Vitis vinifera PR10.2 (Pathogenesis-related protein 10) [Q9FS43]

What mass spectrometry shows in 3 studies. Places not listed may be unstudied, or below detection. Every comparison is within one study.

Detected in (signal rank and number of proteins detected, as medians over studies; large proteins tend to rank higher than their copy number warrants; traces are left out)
• berry skin (Vitis vinifera with Vitis labrusca)  rank 4 of 820 (1 study)
• leaf petiole (Vitis vinifera with Grapevine red blotch virus)  rank 23 of 4000 (1 study)
• leaf petiole  rank 23 of 3900 (1 study)
• berry skin (Vitis vinifera with Vitis berlandieri with Vitis riparia)  rank 12 of 1000 (1 study)
• berry skin  rank 17 of 1000 (1 study)
• young leaf (Vitis vinifera with Grapevine red blotch virus)  rank 79 of 2400 (1 study)
• young leaf  rank 87 of 2400 (1 study)
• leaf  rank 120 of 2900 (1 study)
• leaf (Vitis vinifera with Grapevine red blotch virus)  rank 140 of 3000 (1 study)
• berry mesocarp  rank 140 of 1400 (1 study)

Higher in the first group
• berry mesocarp of Niagara Rosada grapevine | veraison vs pre-veraison | 1.6x (n=3)